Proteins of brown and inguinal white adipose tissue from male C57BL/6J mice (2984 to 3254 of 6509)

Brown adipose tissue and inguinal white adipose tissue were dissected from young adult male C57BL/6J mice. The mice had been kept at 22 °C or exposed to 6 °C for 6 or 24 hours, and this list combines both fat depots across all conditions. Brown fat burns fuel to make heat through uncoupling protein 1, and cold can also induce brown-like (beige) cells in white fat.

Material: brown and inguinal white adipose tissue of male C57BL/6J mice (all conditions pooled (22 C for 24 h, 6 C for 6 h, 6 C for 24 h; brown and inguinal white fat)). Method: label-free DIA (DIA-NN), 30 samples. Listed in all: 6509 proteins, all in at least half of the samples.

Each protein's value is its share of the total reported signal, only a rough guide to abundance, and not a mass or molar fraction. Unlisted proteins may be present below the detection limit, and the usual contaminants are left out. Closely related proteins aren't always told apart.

- Gltp, Glycolipid transfer protein — 28 ppm
- Nisch, Nischarin — 28 ppm
- Stat6, Signal transducer and transcription activator 6 — 28 ppm
- Kctd9, BTB/POZ domain-containing protein KCTD9 — 28 ppm, detected in 29 of 30
- Ndufaf5, Arginine-hydroxylase NDUFAF5, mitochondrial — 28 ppm
- Ipo9, Importin-9 — 28 ppm
- Mrpl40, Large ribosomal subunit protein mL40 — 28 ppm
- Macroh2a2, Core histone macro-H2A.2 — 28 ppm
- Tubg1, Tubulin gamma-1 chain — 28 ppm
- Tfb1m, Dimethyladenosine transferase 1, mitochondrial — 28 ppm
- Smarcd2, SWI/SNF-related matrix-associated actin-dependent regulator of chromatin subfamily D member 2 — 28 ppm
- Rgcc, Regulator of cell cycle RGCC — 28 ppm
- Get4, Golgi to ER traffic protein 4 homolog — 28 ppm
- Gpat4, Glycerol-3-phosphate acyltransferase 4 — 28 ppm
- Sun1, SUN domain-containing protein 1 — 28 ppm
- Rbpms2, RNA-binding protein with multiple splicing 2 — 28 ppm
- Lypla2, Acyl-protein thioesterase 2 — 28 ppm
- Pdcd5, Programmed cell death protein 5 — 28 ppm
- Eepd1, Endonuclease/exonuclease/phosphatase family domain-containing protein 1 — 28 ppm
- Ppp6r3, Serine/threonine-protein phosphatase 6 regulatory subunit 3 — 28 ppm
- C1qa, Complement C1q subcomponent subunit A — 28 ppm
- Ahctf1, Protein ELYS — 28 ppm
- Tapbpl, Tapasin-related protein — 28 ppm
- Asrgl1, Isoaspartyl peptidase/L-asparaginase — 28 ppm
- Abcf2, ATP-binding cassette sub-family F member 2 — 28 ppm
- Dcaf8, DDB1- and CUL4-associated factor 8 — 28 ppm
- Fnbp1, Formin-binding protein 1 — 28 ppm
- Klc2, Kinesin light chain 2 — 28 ppm
- Paip1, Polyadenylate-binding protein-interacting protein 1 — 28 ppm
- Rbbp4, Histone-binding protein RBBP4 — 28 ppm
- Ecpas, Proteasome adapter and scaffold protein ECM29 — 28 ppm
- Klc4, Kinesin light chain 4 — 28 ppm
- Stub1, E3 ubiquitin-protein ligase CHIP — 28 ppm
- Papss1, Bifunctional 3'-phosphoadenosine 5'-phosphosulfate synthase 1 — 28 ppm
- Tmem223, Transmembrane protein 223 — 28 ppm
- Tsnax, Translin-associated protein X — 28 ppm
- Nubpl, Iron-sulfur cluster transfer protein NUBPL — 28 ppm
- Mogat1, 2-acylglycerol O-acyltransferase 1 — 28 ppm
- Sars2, Serine--tRNA ligase, mitochondrial — 28 ppm
- Sardh, Sarcosine dehydrogenase, mitochondrial — 28 ppm
- Spag9, C-Jun-amino-terminal kinase-interacting protein 4 — 28 ppm
- Tsr1, Pre-rRNA-processing protein TSR1 homolog — 28 ppm
- Adcy6, Adenylate cyclase type 6 — 28 ppm
- Ccdc93, Coiled-coil domain-containing protein 93 — 28 ppm
- Slfn5, Schlafen family member 5 — 28 ppm
- Gsk3a, Glycogen synthase kinase-3 alpha — 28 ppm
- Srp14, Signal recognition particle 14 kDa protein — 28 ppm
- Crot, Peroxisomal carnitine O-octanoyltransferase — 27 ppm
- Tjp2, Tight junction protein 2 — 27 ppm
- Ahsa2, Activator of 90 kDa heat shock protein ATPase homolog 2 — 27 ppm
- Thbs1, Thrombospondin-1 — 27 ppm
- Slmap, Sarcolemmal membrane-associated protein — 27 ppm
- Cadm3, Cell adhesion molecule 3 — 27 ppm
- Coq4, Ubiquinone biosynthesis protein COQ4 homolog, mitochondrial — 27 ppm
- Mrps12, Small ribosomal subunit protein uS12m — 27 ppm
- Mtrex, Exosome RNA helicase MTR4 — 27 ppm
- Igsf8, Immunoglobulin superfamily member 8 — 27 ppm
- Ccdc22, Coiled-coil domain-containing protein 22 — 27 ppm
- Manf, Mesencephalic astrocyte-derived neurotrophic factor — 27 ppm
- Slc28a2, Sodium/nucleoside cotransporter 2 — 27 ppm
- Noct, Nocturnin — 27 ppm
- Tbc1d17, TBC1 domain family member 17 — 27 ppm
- Tex264, Testis-expressed protein 264 homolog — 27 ppm
- Ccdc47, PAT complex subunit CCDC47 — 27 ppm
- Usp25, Ubiquitin carboxyl-terminal hydrolase 25 — 27 ppm
- Phldb1, Pleckstrin homology-like domain family B member 1 — 27 ppm
- Cyp2f2, Cytochrome P450 2F2 — 27 ppm, detected in 28 of 30
- Nek9, Serine/threonine-protein kinase Nek9 — 27 ppm
- Gorasp2, Golgi reassembly-stacking protein 2 — 27 ppm
- Iglv2, LOC207685 protein — 27 ppm
- Sugp2, SURP and G-patch domain-containing protein 2 — 27 ppm, detected in 27 of 30
- Bag5, BAG family molecular chaperone regulator 5 — 27 ppm
- Rab3gap1, Rab3 GTPase-activating protein catalytic subunit — 27 ppm
- Xpo7, Exportin-7 — 27 ppm
- Galns, N-acetylgalactosamine-6-sulfatase — 27 ppm
- Abi3bp, ABI family member 3 binding protein — 27 ppm
- Rbm17, Splicing factor 45 — 27 ppm
- Tspan15, Tetraspanin-15 — 27 ppm
- Plin5, Perilipin-5 — 27 ppm
- Rae1, mRNA export factor — 27 ppm
- Ppp1r9b, Neurabin-2 — 27 ppm
- Gde1, Glycerophosphodiester phosphodiesterase 1 — 27 ppm
- Celf2, CUGBP Elav-like family member 2 — 27 ppm
- Alyref, THO complex subunit 4 — 27 ppm
- Sec24a, Protein transport protein Sec24A — 27 ppm
- Klc1, Kinesin light chain 1 — 27 ppm
- C4bpa, C4b-binding protein — 27 ppm
- Rnf213, E3 ubiquitin-protein ligase RNF213 — 27 ppm
- Srrm1, Serine/arginine repetitive matrix protein 1 — 27 ppm
- Ano6, Anoctamin-6 — 27 ppm
- Enpp3, Ectonucleotide pyrophosphatase/phosphodiesterase family member 3 — 27 ppm
- Ybx1, Y-box-binding protein 1 — 27 ppm
- Ifngr1, Interferon gamma receptor 1 — 27 ppm, detected in 28 of 30
- Chmp2a, Charged multivesicular body protein 2a — 27 ppm
- Mtx3, Metaxin — 27 ppm
- Bche, Cholinesterase — 27 ppm
- Dusp23, Dual specificity protein phosphatase 23 — 27 ppm
- Ube2z, Ubiquitin-conjugating enzyme E2 Z — 27 ppm
- Chmp7, Charged multivesicular body protein 7 — 27 ppm
- Trarg1, Trafficking regulator of GLUT4 1 — 27 ppm
- Lamtor3, Ragulator complex protein LAMTOR3 — 27 ppm
- Pofut2, GDP-fucose protein O-fucosyltransferase 2 — 27 ppm
- Sec23b, Protein transport protein Sec23B — 27 ppm
- Wdr45b, WD repeat domain phosphoinositide-interacting protein 3 — 27 ppm
- Hdac1, Histone deacetylase 1 — 27 ppm
- Wnk1, Serine/threonine-protein kinase WNK1 — 27 ppm
- Rbbp6, E3 ubiquitin-protein ligase RBBP6 — 27 ppm
- Mapt, Microtubule-associated protein tau — 26 ppm
- Chtop, Chromatin target of PRMT1 protein — 26 ppm
- Pld3, 5'-3' exonuclease PLD3 — 26 ppm
- Trappc6b, Trafficking protein particle complex subunit 6B — 26 ppm
- Pkn1, Serine/threonine-protein kinase N1 — 26 ppm
- Mtpap, Poly(A) RNA polymerase, mitochondrial — 26 ppm
- Bag1, BAG family molecular chaperone regulator 1 — 26 ppm
- Bak1, Bcl-2 homologous antagonist/killer — 26 ppm
- Rp2, Protein XRP2 — 26 ppm
- Pxn, Paxillin — 26 ppm
- Atp9a, Probable phospholipid-transporting ATPase IIA — 26 ppm
- Metap1, Methionine aminopeptidase 1 — 26 ppm
- Edc3, Enhancer of mRNA-decapping protein 3 — 26 ppm, detected in 28 of 30
- Ncoa5, Nuclear receptor coactivator 5 — 26 ppm
- Nxf1, Nuclear RNA export factor 1 — 26 ppm
- Ccar1, Cell division cycle and apoptosis regulator protein 1 — 26 ppm
- Smoc1, SPARC-related modular calcium-binding protein 1 — 26 ppm
- Ddah1, N(G),N(G)-dimethylarginine dimethylaminohydrolase 1 — 26 ppm
- Snta1, Alpha-1-syntrophin — 26 ppm
- Dynll1, Dynein light chain 1, cytoplasmic — 26 ppm
- Hip1, Huntingtin-interacting protein 1 — 26 ppm
- Cd81, CD81 antigen — 26 ppm
- Fmod, Fibromodulin — 26 ppm
- Poglut1, Protein O-glucosyltransferase 1 — 26 ppm
- Gstm4, Glutathione S-transferase Mu 4 — 26 ppm
- Hspa14, Heat shock 70 kDa protein 14 — 26 ppm
- Vps16, Vacuolar protein sorting-associated protein 16 homolog — 26 ppm
- Dmac2l, ATP synthase subunit s, mitochondrial — 26 ppm
- Nudt4, Diphosphoinositol polyphosphate phosphohydrolase 2 — 26 ppm
- Csnk2a2, Casein kinase II subunit alpha' — 26 ppm
- Plrg1, Pleiotropic regulator 1 — 26 ppm
- Rbms2, RNA-binding motif, single-stranded-interacting protein 2 — 26 ppm
- Hsdl1, Inactive hydroxysteroid dehydrogenase-like protein 1 — 26 ppm
- Pde12, 2',5'-phosphodiesterase 12 — 26 ppm
- Dync1i2, Cytoplasmic dynein 1 intermediate chain 2 — 26 ppm
- Cacul1, CDK2-associated and cullin domain-containing protein 1 — 26 ppm
- Shoc2, Leucine-rich repeat protein SHOC-2 — 26 ppm
- Wdr77, Methylosome protein WDR77 — 26 ppm
- Psmg1, Proteasome assembly chaperone 1 — 26 ppm
- Parp9, Protein mono-ADP-ribosyltransferase PARP9 — 26 ppm
- Kpna1, Importin subunit alpha-5 — 26 ppm
- Zbtb8os, Protein archease — 26 ppm
- Nrap, Nebulin-related-anchoring protein — 26 ppm, detected in 29 of 30
- Mtif2, Translation initiation factor IF-2, mitochondrial — 26 ppm
- Cltb, Clathrin light chain B — 26 ppm
- Fars2, Phenylalanine--tRNA ligase, mitochondrial — 26 ppm
- Dnajc7, DnaJ homolog subfamily C member 7 — 26 ppm
- H2ac21, Histone H2A type 2-B — 26 ppm
- Ugt1a7, UDP-glucuronosyltransferase 1A7 — 26 ppm, detected in 27 of 30
- Ifih1, Interferon-induced helicase C domain-containing protein 1 — 26 ppm
- Snx12, Sorting nexin-12 — 26 ppm
- Naalad2, N-acetylated-alpha-linked acidic dipeptidase 2 — 26 ppm
- Larp1, La-related protein 1 — 26 ppm
- Plxna1, Plexin-A1 — 26 ppm
- Pcnp, PEST proteolytic signal-containing nuclear protein — 26 ppm
- Prpf4, U4/U6 small nuclear ribonucleoprotein Prp4 — 26 ppm
- Abcc1, Multidrug resistance-associated protein 1 — 26 ppm
- Umps, Uridine 5'-monophosphate synthase — 26 ppm
- Lyrm4, LYR motif-containing protein 4 — 26 ppm
- Prkcb, Protein kinase C beta type — 26 ppm
- Arl6, ADP-ribosylation factor-like protein 6 — 25 ppm
- Git2, ARF GTPase-activating protein GIT2 — 25 ppm
- Nudt9, ADP-ribose pyrophosphatase, mitochondrial — 25 ppm
- Map2k3, Dual specificity mitogen-activated protein kinase kinase 3 — 25 ppm
- Trip10, Cdc42-interacting protein 4 — 25 ppm
- Ppil1, Peptidyl-prolyl cis-trans isomerase-like 1 — 25 ppm
- Eif2b2, Translation initiation factor eIF2B subunit beta — 25 ppm
- Fkbp5, Peptidyl-prolyl cis-trans isomerase FKBP5 — 25 ppm
- Fam136a, Protein FAM136A — 25 ppm
- Mapre3, Microtubule-associated protein RP/EB family member 3 — 25 ppm
- Mrpl53, Large ribosomal subunit protein mL53 — 25 ppm
- Wasl, Actin nucleation-promoting factor WASL — 25 ppm
- Srp68, Signal recognition particle subunit SRP68 — 25 ppm
- Skic8, Superkiller complex protein 8 — 25 ppm
- Tap2, Antigen peptide transporter 2 — 25 ppm
- Pigt, GPI-anchor transamidase component PIGT — 25 ppm
- Wdr48, WD repeat-containing protein 48 — 25 ppm
- Pgm5, Phosphoglucomutase-like protein 5 — 25 ppm
- Prpf31, U4/U6 small nuclear ribonucleoprotein Prp31 — 25 ppm
- Gulp1, PTB domain-containing engulfment adapter protein 1 — 25 ppm
- Mindy1, Ubiquitin carboxyl-terminal hydrolase MINDY-1 — 25 ppm
- Pmm1, Phosphomannomutase 1 — 25 ppm
- Mtm1, Myotubularin — 25 ppm
- Nup98, Nuclear pore complex protein Nup98-Nup96 — 25 ppm
- Cdc42bpb, Serine/threonine-protein kinase MRCK beta — 25 ppm
- Spcs3, Signal peptidase complex subunit 3 — 25 ppm
- Smap2, Stromal membrane-associated protein 2 — 25 ppm
- Srp54, Signal recognition particle subunit SRP54 — 25 ppm
- Gtf2i, General transcription factor II-I — 25 ppm
- Ggct, Gamma-glutamylcyclotransferase — 25 ppm
- Exoc5, Exocyst complex component 5 — 25 ppm
- Spryd4, SPRY domain-containing protein 4 — 25 ppm
- Ttc7b, Tetratricopeptide repeat protein 7B — 25 ppm
- Cul4b, Cullin-4B — 25 ppm
- Ilvbl, 2-hydroxyacyl-CoA lyase 2 — 25 ppm
- Bclaf1, Bcl-2-associated transcription factor 1 — 25 ppm
- Farp1, FERM, ARHGEF and pleckstrin domain-containing protein 1 — 25 ppm
- Ubxn6, UBX domain-containing protein 6 — 25 ppm
- Snf8, Vacuolar-sorting protein SNF8 — 25 ppm
- Rasa3, Ras GTPase-activating protein 3 — 25 ppm
- Rab13, Ras-related protein Rab-13 — 25 ppm
- Ganc, Neutral alpha-glucosidase C — 25 ppm
- Ehbp1l1, EH domain-binding protein 1-like protein 1 — 25 ppm
- Kng2, High molecular weight kininogen II — 25 ppm
- Atp13a1, Endoplasmic reticulum transmembrane helix translocase — 25 ppm
- Brpf1, Peregrin — 25 ppm, detected in 29 of 30
- Hspbp1, Hsp70-binding protein 1 — 25 ppm
- P4ha2, Prolyl 4-hydroxylase subunit alpha-2 — 25 ppm
- Ddx39a, ATP-dependent RNA helicase DDX39A — 25 ppm
- Cfhr2, BC026782 protein — 25 ppm
- Nup214, Nuclear pore complex protein Nup214 — 25 ppm
- Pex13, Peroxisomal membrane protein PEX13 — 25 ppm
- Mrpl43, Large ribosomal subunit protein mL43 — 25 ppm
- Cog7, Conserved oligomeric Golgi complex subunit 7 — 25 ppm
- Nup88, Nuclear pore complex protein Nup88 — 25 ppm
- Thnsl2, Threonine synthase-like 2 — 25 ppm
- Ptgs1, Prostaglandin G/H synthase 1 — 25 ppm
- Dip2b, Disco-interacting protein 2 homolog B — 25 ppm
- Erbin, Erbin — 25 ppm
- Tnpo3, Transportin-3 — 25 ppm
- Stag2, Cohesin subunit SA-2 — 25 ppm
- Tsg101, Tumor susceptibility gene 101 protein — 25 ppm
- Csf1r, Macrophage colony-stimulating factor 1 receptor — 25 ppm
- Cd74, H-2 class II histocompatibility antigen gamma chain — 25 ppm, detected in 29 of 30
- Trabd, TraB domain-containing protein — 25 ppm
- Mms19, MMS19 nucleotide excision repair protein homolog — 25 ppm
- Vps33b, Vacuolar protein sorting-associated protein 33B — 25 ppm
- Tbc1d15, TBC1 domain family member 15 — 25 ppm
- Praf2, PRA1 family protein 2 — 25 ppm
- Mrpl3, Large ribosomal subunit protein uL3m — 25 ppm
- Usp47, Ubiquitin carboxyl-terminal hydrolase 47 — 25 ppm
- Znf652, Zinc finger protein 652 — 25 ppm, detected in 24 of 30
- Il16, Pro-interleukin-16 — 25 ppm
- Cybc1, Cytochrome b-245 chaperone 1 — 25 ppm
- Hnrnph1, Heterogeneous nuclear ribonucleoprotein H — 25 ppm
- Rab3il1, Guanine nucleotide exchange factor for Rab-3A — 25 ppm, detected in 28 of 30
- Mrps26, Small ribosomal subunit protein mS26 — 25 ppm, detected in 29 of 30
- Mrps18c, Small ribosomal subunit protein bS18m — 25 ppm
- Aldh16a1, Aldehyde dehydrogenase family 16 member A1 — 25 ppm
- Mia2, Melanoma inhibitory activity protein 2 — 25 ppm
- Mapk12, Mitogen-activated protein kinase 12 — 25 ppm
- Pir, Pirin — 25 ppm
- Rbpms, RNA-binding protein with multiple splicing — 25 ppm
- Phka2, Phosphorylase b kinase regulatory subunit alpha, liver isoform — 25 ppm
- Yif1b, Protein YIF1B — 25 ppm
- Mapre2, Microtubule-associated protein RP/EB family member 2 — 25 ppm
- Ppm1f, Protein phosphatase 1F — 25 ppm
- Edc4, Enhancer of mRNA-decapping protein 4 — 25 ppm
- Nemf, Ribosome quality control complex subunit NEMF — 24 ppm
- Clns1a, Methylosome subunit pICln — 24 ppm
- Parp4, Protein mono-ADP-ribosyltransferase PARP4 — 24 ppm
- Ubqln1, Ubiquilin-1 — 24 ppm
- Sart3, Spliceosome associated factor 3, U4/U6 recycling protein — 24 ppm
- Kifbp, KIF-binding protein — 24 ppm
- Pex11a, Peroxisomal membrane protein 11A — 24 ppm
- Hexa, Beta-hexosaminidase subunit alpha — 24 ppm
- Nbas, Neuroblastoma amplified sequence — 24 ppm
- Pgam5, Serine/threonine-protein phosphatase PGAM5, mitochondrial — 24 ppm
- Dyrk1a, Dual specificity tyrosine-phosphorylation-regulated kinase 1A — 24 ppm, detected in 29 of 30
- Ggps1, Geranylgeranyl pyrophosphate synthase — 24 ppm
- Srrm2, Serine/arginine repetitive matrix protein 2 — 24 ppm
- Nsun2, RNA cytosine C(5)-methyltransferase NSUN2 — 24 ppm
- Rfc2, Replication factor C subunit 2 — 24 ppm
- Kdm1b, Lysine-specific histone demethylase 1B — 24 ppm